# Nuclear factor NF-kappa-B p100 subunit (NFKB2) in Gallus gallus

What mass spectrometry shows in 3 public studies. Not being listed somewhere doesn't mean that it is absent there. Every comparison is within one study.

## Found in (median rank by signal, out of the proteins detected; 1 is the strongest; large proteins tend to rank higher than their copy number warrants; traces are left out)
* bursa of Fabricius (Gallus gallus with Reticuloendotheliosis virus); #680 of 5600 (1 study)
* chondrogenic micromass culture; #3800 of 5900 (1 study)

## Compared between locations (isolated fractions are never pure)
* migrasomes (collagen) vs cell body — Gallus gallus embryo cells — 1.8× lower (n=3)
* migrasomes (trypsin) vs cell body — Gallus gallus embryo cells — 2× lower (n=2)